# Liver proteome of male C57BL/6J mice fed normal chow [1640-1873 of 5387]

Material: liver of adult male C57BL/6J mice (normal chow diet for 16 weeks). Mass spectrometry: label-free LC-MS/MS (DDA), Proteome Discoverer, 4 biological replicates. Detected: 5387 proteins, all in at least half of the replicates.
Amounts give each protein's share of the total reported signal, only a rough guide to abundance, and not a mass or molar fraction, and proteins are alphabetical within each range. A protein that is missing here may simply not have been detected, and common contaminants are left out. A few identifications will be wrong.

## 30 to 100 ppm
gene	protein_name
Abcb10	ATP-binding cassette sub-family B member 10, mitochondrial
Abcb7	Iron-sulfur clusters transporter ABCB7, mitochondrial
Abcb8	Mitochondrial potassium channel ATP-binding subunit
Abcc3	ATP-binding cassette sub-family C member 3
Abcg2	ATP binding cassette subfamily G member 2 (Junior blood group)
Acat2	Acetyl-CoA acetyltransferase, cytosolic
Acox3	Peroxisomal acyl-coenzyme A oxidase 3
Acss3	Acyl-CoA synthetase short-chain family member 3, mitochondrial
Ahsg	Alpha-2-HS-glycoprotein
Akap1	A-kinase anchor protein 1, mitochondrial
Anapc2	Anaphase-promoting complex subunit 2
Anp32b	Acidic leucine-rich nuclear phosphoprotein 32 family member B
Anxa1	Annexin
Anxa3	Annexin A3
Api5	Apoptosis inhibitor 5
Arfgef2	Brefeldin A-inhibited guanine nucleotide-exchange protein 2
Arl6ip5	PRA1 family protein 3
Arpc5	Actin-related protein 2/3 complex subunit 5
Asgr2	Asialoglycoprotein receptor 2
Aspscr1	Tether containing UBX domain for GLUT4
Atg7	Ubiquitin-like modifier-activating enzyme ATG7
Atp5mk	ATP synthase F(0) complex subunit k, mitochondrial
Atp6v0d1	V-type proton ATPase subunit d 1
Atp6v1g1	V-type proton ATPase subunit G
Bag6	Large proline-rich protein BAG6
Bola1	BolA-like protein 1
Bpgm	Bisphosphoglycerate mutase
C6	Complement component C6
C8g	Complement component C8 gamma chain
Cab39	Calcium-binding protein 39
Ccdc22	Coiled-coil domain-containing protein 22
Ccdc25	Coiled-coil domain-containing protein 25
Ccdc50	Coiled-coil domain containing 50
Ccs	Superoxide dismutase copper chaperone
Cep170b	Centrosomal protein of 170 kDa protein B
Chd4	DNA helicase
Clpb	Uncharacterized protein
Cnbp	CCHC-type zinc finger nucleic acid binding protein
Cops2	PCI domain-containing protein
Cops8	COP9 signalosome complex subunit 8
Coro1c	Coronin
Coro7	Coronin-7
Crat	Carnitine O-acetyltransferase
Crip2	Cysteine-rich protein 2
Crkl	Crk-like protein
Crnkl1	Crooked neck-like protein 1
Cryzl2	Quinone oxidoreductase-like protein 2
Ctsc	Dipeptidyl peptidase 1
Cyp2b10	Cytochrome P450
Cyp4a12b	cDNA fis, clone TRACH2008583,highly similar to CYTOCHROME P450 4A8
Cyp4f13	Cytochrome P450, family 4, subfamily f, polypeptide 13
Ddx19a	ATP-dependent RNA helicase DDX19A
Derl1	Derlin
Derl2	Derlin-2
Dhrs3	Short-chain dehydrogenase/reductase 3
Dhrs7	Dehydrogenase/reductase (SDR family) member 7
Dhrs7b	Dehydrogenase/reductase SDR family member 7B
Dhx15	RNA helicase
Dnajc7	DnaJ homolog subfamily C member 7
Dpp9	Dipeptidyl peptidase 9
Drg1	Developmentally-regulated GTP-binding protein 1
Dync1li1	Cytoplasmic dynein 1 light intermediate chain 1
Dynll2	Dynein light chain 2, cytoplasmic
Ece1	Endothelin-converting enzyme 1
Eefsec	Selenocysteine-specific elongation factor
Eif2b2	Translation initiation factor eIF2B subunit beta
Elovl2	Very long chain fatty acid elongase 2
Emc10	ER membrane protein complex subunit 10
Emc2	ER membrane protein complex subunit 2
Ero1b	Endoplasmic reticulum oxidoreductase 1 beta
Esyt1	Extended synaptotagmin-1
Fads2	Acyl-CoA 6-desaturase
Fam83h	Family with sequence similarity 83, member H
Fkbp15	FK506-binding protein 15
Fkbp1a	Peptidyl-prolyl cis-trans isomerase FKBP1A
Fkbp5	peptidylprolyl isomerase
Flad1	FAD synthase
Flot1	Flotillin-1
Fubp1	Far upstream element (FUSE) binding protein 1
gag-pro-pol	Gag-Pol polyprotein
Gba1	Lysosomal acid glucosylceramidase
Gch1	GTP cyclohydrolase 1
Get3	ATPase GET3
Gfer	FAD-linked sulfhydryl oxidase ALR
Gfm2	Ribosome-releasing factor 2, mitochondrial
Gfpt1	Glutamine--fructose-6-phosphate aminotransferase [isomerizing] 1
Ggct	Gamma-glutamylcyclotransferase
Glrx	Glutaredoxin-1
Gm2a	Ganglioside GM2 activator
Gm45837	Phosphodiesterase
Gmppa	Nucleotidyl transferase domain-containing protein
Gnas	Guanine nucleotide-binding protein G(s) subunit alpha isoforms XLas
Grb2	Growth factor receptor-bound protein 2
Gspt1	Eukaryotic peptide chain release factor GTP-binding subunit ERF3A
Gys2	Glycogen [starch] synthase, liver
H1-0	Histone H1.0
Hdgfl2	Hepatoma-derived growth factor-related protein 2
Hdhd2	Haloacid dehalogenase-like hydrolase domain-containing protein 2
Hdhd5	Haloacid dehalogenase-like hydrolase domain-containing 5
Hgs	Hepatocyte growth factor-regulated tyrosine kinase substrate
Hip1r	MKIAA0655 protein
Hook3	Protein Hook homolog 3
Hrg	Histidine-rich glycoprotein
Hsd3b7	3 beta-hydroxysteroid dehydrogenase type 7
Hspg2	Perlecan (heparan sulfate proteoglycan 2)
Idnk	Probable gluconokinase
Ifi35	Interferon-induced 35 kDa protein homolog
Inhca	Transferrin-like domain-containing protein
Ipo5	Importin-5
Ist1	IST1 homolog
Itga5	Integrin alpha-5
Kpna3	Importin subunit alpha-4
L3hypdh	Trans-L-3-hydroxyproline dehydratase
Ldah	Lipid droplet-associated hydrolase
Lrba	LPS-responsive beige-like anchor
Lss	Lanosterol synthase
Lypla2	Acyl-protein thioesterase 2
Manba	Beta-mannosidase
Mapk1	Mitogen-activated protein kinase 1
Mcat	Malonyl-CoA-acyl carrier protein transacylase, mitochondrial
Mmab	Corrinoid adenosyltransferase MMAB
Mrpl1	Large ribosomal subunit protein uL1m
Mrpl12	Large ribosomal subunit protein bL12m
Mrps23	Small ribosomal subunit protein mS23
Mrps35	Mitochondrial ribosomal protein S35
Mrrf	Ribosome-recycling factor, mitochondrial
Mtch1	Mitochondrial carrier homolog 1
Myh10	Myosin, heavy polypeptide 10, non-muscle
Myh11	MKIAA0866 protein
Myl12a	Myosin, light chain 12A, regulatory, non-sarcomeric
Myo1b	Myo1b protein
Naga	Alpha-galactosidase
Ndufb3	NADH dehydrogenase [ubiquinone] 1 beta subcomplex subunit 3
Nt5c	5'(3')-deoxyribonucleotidase, cytosolic type
Ociad1	OCIA domain-containing protein 1
Os9	Protein OS-9
Oxr1	Oxidation resistance 1
Pafah1b2	Platelet-activating factor acetylhydrolase IB subunit alpha2
Palld	Palladin
Pam16	Mitochondrial import inner membrane translocase subunit TIM16
Parp1	Poly [ADP-ribose] polymerase
Pcdh1	Protocadherin 1
Pcyt1a	Choline-phosphate cytidylyltransferase A
Pdk2	[Pyruvate dehydrogenase (acetyl-transferring)] kinase isozyme 2, mitochondrial
Pex11a	Peroxisomal membrane protein 11A
Pex6	Peroxisomal ATPase PEX6
Pgrmc2	Membrane-associated progesterone receptor component 2
Phldb2	Pleckstrin homology-like domain family B member 2
Pitpna	Phosphatidylinositol transfer protein alpha
Plbd2	Putative phospholipase B-like 2
Plxna4	Plexin-A4
Ppfibp1	SAM domain-containing protein
Ppif	Peptidyl-prolyl cis-trans isomerase F, mitochondrial
Ppm1g	Protein phosphatase 1G
Ppp1cb	Serine/threonine-protein phosphatase PP1-beta catalytic subunit
Ppp1r12a	Protein phosphatase 1 regulatory subunit 12A
Ppp6r3	Protein phosphatase 6, regulatory subunit 3
Ppt1	Palmitoyl-protein thioesterase
Psme3	Proteaseome (Prosome, macropain) 28 subunit, 3
Ptbp3	Polypyrimidine tract binding protein 3
Ptpn23	Tyrosine-protein phosphatase non-receptor type 23
Q7TS98	Anti-colorectal carcinoma light chain
Q8WUR0	Protein C19orf12 homolog
Rab21	Ras-related protein Rab-21
Rab5a	Ras-related protein Rab-5A
Rab5b	small monomeric GTPase
Rab9a	Ras-related protein Rab-9A
Rad23a	UV excision repair protein RAD23
Ranbp2	E3 SUMO-protein ligase RanBP2
Rbm47	RNA-binding protein 47
Rbp1	Retinol-binding protein 1
Rer1	Protein RER1
Rexo2	Rexo2 protein
Rigi	Antiviral innate immune response receptor RIG-I
Rpl34	Large ribosomal subunit protein eL34
Rtn4ip1	Reticulon 4 interacting protein 1
Ruvbl1	RuvB-like helicase
Ruvbl2	RuvB-like helicase
S100a13	Protein S100-A13
S100a9	Protein S100-A9
Saa1	Serum amyloid A-1 protein
Sae1	SUMO-activating enzyme subunit 1
Sarnp	SAP domain-containing ribonucleoprotein
Sars2	Serine--tRNA ligase, mitochondrial
Sat2	Thialysine N-epsilon-acetyltransferase
Sco1	SCO1 cytochrome c oxidase assembly protein
Sec16a	Protein transport protein Sec16A
Serpinb1a	Leukocyte elastase inhibitor A
Serpinf2	Serine or cysteine peptidase inhibitor clade F member 2
Sgta	Small glutamine-rich tetratricopeptide repeat-containing protein alpha
Sirt2	NAD-dependent protein deacetylase sirtuin-2
Slc39a7	Solute carrier family 39
Slc4a1	Band 3 anion transport protein
Slc6a13	Sodium- and chloride-dependent GABA transporter 2
Slk	STE20-like serine/threonine-protein kinase
Snrnp200	U5 small nuclear ribonucleoprotein 200 kDa helicase
Snx6	Sorting nexin-6
Sphk2	DAGKc domain-containing protein
Sra1	Steroid receptor RNA activator 1
Srd5a1	3-oxo-5-alpha-steroid 4-dehydrogenase
Sri	Sorcin
Srr	Serine racemase
Srsf1	Serine/arginine-rich splicing factor 1
Stau1	DRBM domain-containing protein
Stbd1	Starch-binding domain-containing protein 1
Stim1	Stromal interaction molecule 1
Stx5	Syntaxin-5
Sub1	Activated RNA polymerase II transcriptional coactivator p15
Tapbp	TAP binding protein
Tbrg4	FAST kinase domain-containing protein 4
Tcea1	Transcription elongation factor
Tcerg1	Transcription elongation regulator 1
Tcirg1	V-type proton ATPase subunit a
Tfr2	Transferrin receptor protein 2
Thtpa	Thiamine-triphosphatase
Tm9sf4	Transmembrane 9 superfamily member 4
Tmem135	Transmembrane protein 135
Tmod3	Tropomodulin-3
Tmx2	Thioredoxin-related transmembrane protein 2
Tomm34	Mitochondrial import receptor subunit TOM34
Tor1aip1	Torsin-1A-interacting protein 1
Tpm1	Tropomyosin 1, alpha
Tram1	Translocating chain-associated membrane protein
Trip11	Thyroid hormone receptor interactor 11
Uba2	SUMO-activating enzyme subunit 2
Ube2m	NEDD8-conjugating enzyme Ubc12
Uchl5	Ubiquitin carboxyl-terminal hydrolase isozyme L5
Umps	Uridine 5'-monophosphate synthase
Usp4	Ubiquitin carboxyl-terminal hydrolase 4
Vim	Vimentin
Xpnpep3	Xaa-Pro aminopeptidase 3
Zbtb8os	Protein archease
Zc3h15	Zinc finger CCCH domain-containing protein 15
Zzef1	Zinc finger, ZZ-type with EF hand domain 1